**eno (Enolase) in Zymomonas mobilis**

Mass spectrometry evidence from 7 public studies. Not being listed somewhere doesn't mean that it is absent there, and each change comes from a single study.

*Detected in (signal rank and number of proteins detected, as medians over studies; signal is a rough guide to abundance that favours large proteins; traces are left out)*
- cultured cells  #13 of 1500 (7 studies, 6 to 14)

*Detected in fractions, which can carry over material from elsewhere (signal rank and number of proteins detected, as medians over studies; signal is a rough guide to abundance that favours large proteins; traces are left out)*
- cultured cells, culture medium  #8 of 1200 (1 study)

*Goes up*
- Zymomonas mobilis ZM4 cultures grown anaerobically; 100% hydrolysate vs minimal medium: 1.8x (n=3)

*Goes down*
- Zymomonas mobilis ZM4 cells grown in rich medium with glucose; aerobic vs anaerobic growth, rich medium, growth phase: 1.6x (n=3)
- Zymomonas mobilis ZM4 cells grown in rich medium with glucose; aerobic vs anaerobic growth, rich medium, stationary phase: 1.8x (n=3)